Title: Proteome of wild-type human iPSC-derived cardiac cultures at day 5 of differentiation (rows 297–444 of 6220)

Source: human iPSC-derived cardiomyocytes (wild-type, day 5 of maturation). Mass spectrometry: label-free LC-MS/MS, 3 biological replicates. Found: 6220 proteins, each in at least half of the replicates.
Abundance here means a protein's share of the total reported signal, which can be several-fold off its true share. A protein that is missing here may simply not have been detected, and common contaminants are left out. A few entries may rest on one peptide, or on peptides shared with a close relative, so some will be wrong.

{"rank": 297, "gene": "HMGB1", "protein": "High mobility group protein B1", "share (ppm)": 490, "found in": "3/3"}
{"rank": 298, "gene": "MACROH2A1", "protein": "Core histone macro-H2A.1", "share (ppm)": 490, "found in": "3/3"}
{"rank": 299, "gene": "RPL35A", "protein": "60S ribosomal protein L35a", "share (ppm)": 490, "found in": "3/3"}
{"rank": 300, "gene": "PRMT1", "protein": "Protein arginine N-methyltransferase 1", "share (ppm)": 490, "found in": "3/3"}
{"rank": 301, "gene": "CD81", "protein": "Tetraspanin", "share (ppm)": 490, "found in": "3/3"}
{"rank": 302, "gene": "RPL30", "protein": "60S ribosomal protein L30", "share (ppm)": 490, "found in": "3/3"}
{"rank": 303, "gene": "ISYNA1", "protein": "Inositol-3-phosphate synthase 1", "share (ppm)": 490, "found in": "3/3"}
{"rank": 304, "gene": "AGL", "protein": "Glycogen debranching enzyme", "share (ppm)": 490, "found in": "3/3"}
{"rank": 305, "gene": "UBE2L3", "protein": "Ubiquitin-conjugating enzyme E2 L3", "share (ppm)": 480, "found in": "3/3"}
{"rank": 306, "gene": "TAGLN2", "protein": "Transgelin-2", "share (ppm)": 480, "found in": "3/3"}
{"rank": 307, "gene": "ADSL", "protein": "Adenylosuccinate lyase", "share (ppm)": 480, "found in": "3/3"}
{"rank": 308, "gene": "RPL23A", "protein": "60S ribosomal protein L23a", "share (ppm)": 480, "found in": "3/3"}
{"rank": 309, "gene": "PABPC1", "protein": "Polyadenylate-binding protein", "share (ppm)": 480, "found in": "3/3"}
{"rank": 310, "gene": "DSTN", "protein": "Destrin", "share (ppm)": 470, "found in": "3/3"}
{"rank": 311, "gene": "EIF3I", "protein": "Eukaryotic translation initiation factor 3 subunit I", "share (ppm)": 470, "found in": "3/3"}
{"rank": 312, "gene": "RPA1", "protein": "Replication protein A 70 kDa DNA-binding subunit", "share (ppm)": 470, "found in": "3/3"}
{"rank": 313, "gene": "EIF3F", "protein": "Eukaryotic translation initiation factor 3 subunit F", "share (ppm)": 460, "found in": "3/3"}
{"rank": 314, "gene": "IMPDH2", "protein": "Inosine-5'-monophosphate dehydrogenase 2", "share (ppm)": 460, "found in": "3/3"}
{"rank": 315, "gene": "SMS", "protein": "Spermine synthase", "share (ppm)": 460, "found in": "3/3"}
{"rank": 316, "gene": "PSMD7", "protein": "26S proteasome non-ATPase regulatory subunit 7", "share (ppm)": 460, "found in": "3/3"}
{"rank": 317, "gene": "RPL22", "protein": "Large ribosomal subunit protein eL22", "share (ppm)": 450, "found in": "3/3"}
{"rank": 318, "gene": "PSMD11", "protein": "26S proteasome non-ATPase regulatory subunit 11", "share (ppm)": 450, "found in": "3/3"}
{"rank": 319, "gene": "TLN1", "protein": "Talin-1", "share (ppm)": 450, "found in": "3/3"}
{"rank": 320, "gene": "CTSL", "protein": "Procathepsin L", "share (ppm)": 450, "found in": "3/3"}
{"rank": 321, "gene": "PSMC1", "protein": "26S proteasome regulatory subunit 4", "share (ppm)": 450, "found in": "3/3"}
{"rank": 322, "gene": "EEF1G", "protein": "Elongation factor 1-gamma", "share (ppm)": 450, "found in": "3/3"}
{"rank": 323, "gene": "YWHAB", "protein": "14-3-3 protein beta/alpha", "share (ppm)": 450, "found in": "3/3"}
{"rank": 324, "gene": "KPNB1", "protein": "Importin subunit beta-1", "share (ppm)": 440, "found in": "3/3"}
{"rank": 325, "gene": "SNRNP200", "protein": "U5 small nuclear ribonucleoprotein 200 kDa helicase", "share (ppm)": 440, "found in": "3/3"}
{"rank": 326, "gene": "NOP10", "protein": "H/ACA ribonucleoprotein complex subunit 3", "share (ppm)": 440, "found in": "2/3"}
{"rank": 327, "gene": "BCLAF1", "protein": "Bcl-2-associated transcription factor 1", "share (ppm)": 440, "found in": "3/3"}
{"rank": 328, "gene": "CKAP4", "protein": "Cytoskeleton-associated protein 4", "share (ppm)": 430, "found in": "3/3"}
{"rank": 329, "gene": "DYNC1H1", "protein": "Cytoplasmic dynein 1 heavy chain 1", "share (ppm)": 430, "found in": "3/3"}
{"rank": 330, "gene": "PRPF8", "protein": "Pre-mRNA-processing-splicing factor 8", "share (ppm)": 430, "found in": "3/3"}
{"rank": 331, "gene": "SEPTIN9", "protein": "Septin-9", "share (ppm)": 430, "found in": "3/3"}
{"rank": 332, "gene": "PSMC6", "protein": "26S proteasome regulatory subunit 10B", "share (ppm)": 430, "found in": "3/3"}
{"rank": 333, "gene": "TPM1", "protein": "Tropomyosin alpha-1 chain", "share (ppm)": 430, "found in": "3/3"}
{"rank": 334, "gene": "STAT6", "protein": "Signal transducer and activator of transcription", "share (ppm)": 430, "found in": "3/3"}
{"rank": 335, "gene": "PRDX4", "protein": "Peroxiredoxin-4", "share (ppm)": 420, "found in": "3/3"}
{"rank": 336, "gene": "SRSF1", "protein": "Serine/arginine-rich splicing factor 1", "share (ppm)": 420, "found in": "3/3"}
{"rank": 337, "gene": "PSMA1", "protein": "Proteasome subunit alpha type-1", "share (ppm)": 420, "found in": "3/3"}
{"rank": 338, "gene": "RPL18", "protein": "60S ribosomal protein L18", "share (ppm)": 420, "found in": "3/3"}
{"rank": 339, "gene": "ACTR2", "protein": "Actin-related protein 2", "share (ppm)": 420, "found in": "3/3"}
{"rank": 340, "gene": "ADH5", "protein": "Alcohol dehydrogenase class-3", "share (ppm)": 420, "found in": "3/3"}
{"rank": 341, "gene": "CSE1L", "protein": "Exportin-2", "share (ppm)": 420, "found in": "3/3"}
{"rank": 342, "gene": "TMPO", "protein": "Lamina-associated polypeptide 2, isoforms beta/gamma", "share (ppm)": 410, "found in": "3/3"}
{"rank": 343, "gene": "HNRNPDL", "protein": "Heterogeneous nuclear ribonucleoprotein D-like", "share (ppm)": 410, "found in": "3/3"}
{"rank": 344, "gene": "METAP1", "protein": "Methionine aminopeptidase 1", "share (ppm)": 410, "found in": "3/3"}
{"rank": 345, "gene": "OLA1", "protein": "Obg-like ATPase 1", "share (ppm)": 410, "found in": "3/3"}
{"rank": 346, "gene": "HSD17B4", "protein": "Peroxisomal multifunctional enzyme type 2", "share (ppm)": 410, "found in": "3/3"}
{"rank": 347, "gene": "ATP1A1", "protein": "Sodium/potassium-transporting ATPase subunit alpha-1", "share (ppm)": 410, "found in": "3/3"}
{"rank": 348, "gene": "PFAS", "protein": "Phosphoribosylformylglycinamidine synthase", "share (ppm)": 410, "found in": "3/3"}
{"rank": 349, "gene": "EFTUD2", "protein": "116 kDa U5 small nuclear ribonucleoprotein component", "share (ppm)": 410, "found in": "3/3"}
{"rank": 350, "gene": "SAE1", "protein": "SUMO-activating enzyme subunit 1", "share (ppm)": 410, "found in": "3/3"}
{"rank": 351, "gene": "MYH11", "protein": "Myosin-11", "share (ppm)": 410, "found in": "3/3"}
{"rank": 352, "gene": "PSMA3", "protein": "Proteasome subunit alpha type-3", "share (ppm)": 410, "found in": "3/3"}
{"rank": 353, "gene": "LYPLA2", "protein": "Acyl-protein thioesterase 2", "share (ppm)": 410, "found in": "3/3"}
{"rank": 354, "gene": "DNAJA1", "protein": "DnaJ homolog subfamily A member 1", "share (ppm)": 400, "found in": "3/3"}
{"rank": 355, "gene": "PSMA2", "protein": "Proteasome subunit alpha type-2", "share (ppm)": 400, "found in": "3/3"}
{"rank": 356, "gene": "RTRAF", "protein": "RNA transcription, translation and transport factor protein", "share (ppm)": 390, "found in": "3/3"}
{"rank": 357, "gene": "NASP", "protein": "Nuclear autoantigenic sperm protein", "share (ppm)": 390, "found in": "3/3"}
{"rank": 358, "gene": "FLNB", "protein": "Filamin-B", "share (ppm)": 390, "found in": "3/3"}
{"rank": 359, "gene": "LMNB2", "protein": "Lamin-B2", "share (ppm)": 390, "found in": "3/3"}
{"rank": 360, "gene": "HDLBP", "protein": "Vigilin", "share (ppm)": 390, "found in": "3/3"}
{"rank": 361, "gene": "ATP5F1C", "protein": "ATP synthase F(1) complex subunit gamma, mitochondrial", "share (ppm)": 390, "found in": "3/3"}
{"rank": 362, "gene": "H3-3A", "protein": "Histone H3.3", "share (ppm)": 390, "found in": "3/3"}
{"rank": 363, "gene": "RANBP1", "protein": "Ran-specific GTPase-activating protein", "share (ppm)": 390, "found in": "3/3"}
{"rank": 364, "gene": "GSPT1", "protein": "Eukaryotic peptide chain release factor GTP-binding subunit ERF3A", "share (ppm)": 390, "found in": "3/3"}
{"rank": 365, "gene": "CHMP4B", "protein": "Charged multivesicular body protein 4b", "share (ppm)": 380, "found in": "3/3"}
{"rank": 366, "gene": "GLIPR2", "protein": "Golgi-associated plant pathogenesis-related protein 1", "share (ppm)": 380, "found in": "3/3"}
{"rank": 367, "gene": "CAND1", "protein": "Cullin-associated NEDD8-dissociated protein 1", "share (ppm)": 380, "found in": "3/3"}
{"rank": 368, "gene": "AHSA1", "protein": "Activator of 90 kDa heat shock protein ATPase homolog 1", "share (ppm)": 380, "found in": "3/3"}
{"rank": 369, "gene": "TUBB6", "protein": "Tubulin beta-6 chain", "share (ppm)": 380, "found in": "3/3"}
{"rank": 370, "gene": "PDHA1", "protein": "Pyruvate dehydrogenase E1 component subunit alpha, somatic form, mitochondrial", "share (ppm)": 380, "found in": "3/3"}
{"rank": 371, "gene": "ANXA5", "protein": "Annexin A5", "share (ppm)": 380, "found in": "3/3"}
{"rank": 372, "gene": "NAMPT", "protein": "Nicotinamide phosphoribosyltransferase", "share (ppm)": 380, "found in": "3/3"}
{"rank": 373, "gene": "MSH2", "protein": "DNA mismatch repair protein Msh2", "share (ppm)": 380, "found in": "3/3"}
{"rank": 374, "gene": "DSP", "protein": "Desmoplakin", "share (ppm)": 380, "found in": "3/3"}
{"rank": 375, "gene": "CTBP2", "protein": "C-terminal-binding protein 2", "share (ppm)": 370, "found in": "3/3"}
{"rank": 376, "gene": "P4HB", "protein": "Protein disulfide-isomerase", "share (ppm)": 370, "found in": "3/3"}
{"rank": 377, "gene": "RBM3", "protein": "RNA-binding protein 3", "share (ppm)": 370, "found in": "3/3"}
{"rank": 378, "gene": "BTF3L4", "protein": "Transcription factor BTF3 homolog 4", "share (ppm)": 370, "found in": "3/3"}
{"rank": 379, "gene": "SF3B3", "protein": "Splicing factor 3B subunit 3", "share (ppm)": 370, "found in": "3/3"}
{"rank": 380, "gene": "HADHA", "protein": "Enoyl-CoA hydratase", "share (ppm)": 370, "found in": "3/3"}
{"rank": 381, "gene": "ILF2", "protein": "Interleukin enhancer-binding factor 2", "share (ppm)": 370, "found in": "3/3"}
{"rank": 382, "gene": "KPNA2", "protein": "Importin subunit alpha-1", "share (ppm)": 370, "found in": "3/3"}
{"rank": 383, "gene": "SRSF5", "protein": "Serine/arginine-rich splicing factor 5", "share (ppm)": 360, "found in": "3/3"}
{"rank": 384, "gene": "ATP5F1D", "protein": "ATP synthase F(1) complex subunit delta, mitochondrial", "share (ppm)": 360, "found in": "3/3"}
{"rank": 385, "gene": "USP5", "protein": "Ubiquitin carboxyl-terminal hydrolase 5", "share (ppm)": 360, "found in": "3/3"}
{"rank": 386, "gene": "UGDH", "protein": "UDP-glucose 6-dehydrogenase", "share (ppm)": 360, "found in": "3/3"}
{"rank": 387, "gene": "SMU1", "protein": "WD40 repeat-containing protein SMU1", "share (ppm)": 360, "found in": "3/3"}
{"rank": 388, "gene": "EEF1D", "protein": "Elongation factor 1-delta", "share (ppm)": 360, "found in": "3/3"}
{"rank": 389, "gene": "RPS15A", "protein": "Small ribosomal subunit protein uS8", "share (ppm)": 360, "found in": "3/3"}
{"rank": 390, "gene": "LAP3", "protein": "Cytosol aminopeptidase", "share (ppm)": 360, "found in": "3/3"}
{"rank": 391, "gene": "TOP1", "protein": "DNA topoisomerase 1", "share (ppm)": 360, "found in": "3/3"}
{"rank": 392, "gene": "DDX6", "protein": "Probable ATP-dependent RNA helicase DDX6", "share (ppm)": 360, "found in": "3/3"}
{"rank": 393, "gene": "LMAN2", "protein": "Vesicular integral-membrane protein VIP36", "share (ppm)": 360, "found in": "3/3"}
{"rank": 394, "gene": "EIF3H", "protein": "Eukaryotic translation initiation factor 3 subunit H", "share (ppm)": 350, "found in": "3/3"}
{"rank": 395, "gene": "HNRNPUL2", "protein": "Heterogeneous nuclear ribonucleoprotein U-like protein 2", "share (ppm)": 350, "found in": "3/3"}
{"rank": 396, "gene": "EIF3B", "protein": "Eukaryotic translation initiation factor 3 subunit B", "share (ppm)": 350, "found in": "3/3"}
{"rank": 397, "gene": "IPO5", "protein": "Importin-5", "share (ppm)": 350, "found in": "3/3"}
{"rank": 398, "gene": "RPL23", "protein": "Large ribosomal subunit protein uL14", "share (ppm)": 350, "found in": "3/3"}
{"rank": 399, "gene": "RTCB", "protein": "RNA-splicing ligase RtcB homolog", "share (ppm)": 350, "found in": "3/3"}
{"rank": 400, "gene": "DKC1", "protein": "H/ACA ribonucleoprotein complex subunit DKC1", "share (ppm)": 350, "found in": "3/3"}
{"rank": 401, "gene": "GNB1", "protein": "Guanine nucleotide-binding protein G(I)/G(S)/G(T) subunit beta-1", "share (ppm)": 350, "found in": "3/3"}
{"rank": 402, "gene": "MAPRE1", "protein": "Microtubule-associated protein RP/EB family member 1", "share (ppm)": 340, "found in": "3/3"}
{"rank": 403, "gene": "HDAC2", "protein": "Histone deacetylase 2", "share (ppm)": 340, "found in": "3/3"}
{"rank": 404, "gene": "GNPDA1", "protein": "Glucosamine-6-phosphate deaminase 1", "share (ppm)": 340, "found in": "3/3"}
{"rank": 405, "gene": "PATZ1", "protein": "POZ-, AT hook-, and zinc finger-containing protein 1", "share (ppm)": 340, "found in": "3/3"}
{"rank": 406, "gene": "GLG1", "protein": "Golgi apparatus protein 1", "share (ppm)": 340, "found in": "3/3"}
{"rank": 407, "gene": "FEN1", "protein": "Flap endonuclease 1", "share (ppm)": 340, "found in": "3/3"}
{"rank": 408, "gene": "ESD", "protein": "S-formylglutathione hydrolase", "share (ppm)": 340, "found in": "3/3"}
{"rank": 409, "gene": "HYOU1", "protein": "Hypoxia up-regulated protein 1", "share (ppm)": 340, "found in": "3/3"}
{"rank": 410, "gene": "RUVBL1", "protein": "RuvB-like 1", "share (ppm)": 340, "found in": "3/3"}
{"rank": 411, "gene": "MCM3", "protein": "DNA replication licensing factor MCM3", "share (ppm)": 340, "found in": "3/3"}
{"rank": 412, "gene": "CTNNA1", "protein": "Catenin alpha-1", "share (ppm)": 340, "found in": "3/3"}
{"rank": 413, "gene": "CPSF1", "protein": "Cleavage and polyadenylation specificity factor subunit 1", "share (ppm)": 340, "found in": "3/3"}
{"rank": 414, "gene": "SRSF7", "protein": "Serine/arginine-rich splicing factor 7", "share (ppm)": 340, "found in": "3/3"}
{"rank": 415, "gene": "KTN1", "protein": "Kinectin", "share (ppm)": 340, "found in": "3/3"}
{"rank": 416, "gene": "RUVBL2", "protein": "RuvB-like 2", "share (ppm)": 340, "found in": "3/3"}
{"rank": 417, "gene": "SARS1", "protein": "Serine--tRNA ligase, cytoplasmic", "share (ppm)": 340, "found in": "3/3"}
{"rank": 418, "gene": "MYL4", "protein": "Myosin light chain 4", "share (ppm)": 340, "found in": "3/3"}
{"rank": 419, "gene": "DLD", "protein": "Dihydrolipoyl dehydrogenase", "share (ppm)": 340, "found in": "3/3"}
{"rank": 420, "gene": "RPLP2", "protein": "Large ribosomal subunit protein P2", "share (ppm)": 330, "found in": "3/3"}
{"rank": 421, "gene": "VAMP4", "protein": "Vesicle-associated membrane protein 4", "share (ppm)": 330, "found in": "3/3"}
{"rank": 422, "gene": "FH", "protein": "Fumarate hydratase, mitochondrial", "share (ppm)": 330, "found in": "3/3"}
{"rank": 423, "gene": "ALYREF", "protein": "THO complex subunit 4", "share (ppm)": 330, "found in": "3/3"}
{"rank": 424, "gene": "ITGB1", "protein": "Integrin beta", "share (ppm)": 330, "found in": "3/3"}
{"rank": 425, "gene": "XPNPEP1", "protein": "Xaa-Pro aminopeptidase 1", "share (ppm)": 330, "found in": "3/3"}
{"rank": 426, "gene": "DAZAP1", "protein": "DAZ-associated protein 1", "share (ppm)": 330, "found in": "3/3"}
{"rank": 427, "gene": "AHCY", "protein": "Adenosylhomocysteinase", "share (ppm)": 330, "found in": "3/3"}
{"rank": 428, "gene": "RPN2", "protein": "Dolichyl-diphosphooligosaccharide--protein glycosyltransferase subunit 2", "share (ppm)": 320, "found in": "3/3"}
{"rank": 429, "gene": "BANF1", "protein": "Barrier-to-autointegration factor", "share (ppm)": 320, "found in": "3/3"}
{"rank": 430, "gene": "CAPZA2", "protein": "F-actin-capping protein subunit alpha-2", "share (ppm)": 320, "found in": "3/3"}
{"rank": 431, "gene": "GOLGA3", "protein": "Golgin subfamily A member 3", "share (ppm)": 320, "found in": "3/3"}
{"rank": 432, "gene": "PTRHD1", "protein": "Putative peptidyl-tRNA hydrolase PTRHD1", "share (ppm)": 320, "found in": "3/3"}
{"rank": 433, "gene": "BLMH", "protein": "Bleomycin hydrolase", "share (ppm)": 320, "found in": "3/3"}
{"rank": 434, "gene": "DDB1", "protein": "DNA damage-binding protein 1", "share (ppm)": 320, "found in": "3/3"}
{"rank": 435, "gene": "CNN2", "protein": "Calponin", "share (ppm)": 320, "found in": "3/3"}
{"rank": 436, "gene": "SLIRP", "protein": "SRA stem-loop-interacting RNA-binding protein, mitochondrial", "share (ppm)": 320, "found in": "3/3"}
{"rank": 437, "gene": "USP14", "protein": "Ubiquitin carboxyl-terminal hydrolase 14", "share (ppm)": 320, "found in": "3/3"}
{"rank": 438, "gene": "PFDN5", "protein": "Prefoldin subunit 5", "share (ppm)": 320, "found in": "3/3"}
{"rank": 439, "gene": "SEPHS1", "protein": "Selenide, water dikinase 1", "share (ppm)": 320, "found in": "3/3"}
{"rank": 440, "gene": "ARPC2", "protein": "Actin-related protein 2/3 complex subunit 2", "share (ppm)": 320, "found in": "3/3"}
{"rank": 441, "gene": "ST13", "protein": "Hsc70-interacting protein", "share (ppm)": 320, "found in": "3/3"}
{"rank": 442, "gene": "ARL8A", "protein": "ADP-ribosylation factor-like protein 8A", "share (ppm)": 320, "found in": "3/3"}
{"rank": 443, "gene": "GLUD1", "protein": "Glutamate dehydrogenase 1, mitochondrial", "share (ppm)": 310, "found in": "3/3"}
{"rank": 444, "gene": "PRPS1", "protein": "Ribose-phosphate pyrophosphokinase 1", "share (ppm)": 310, "found in": "3/3"}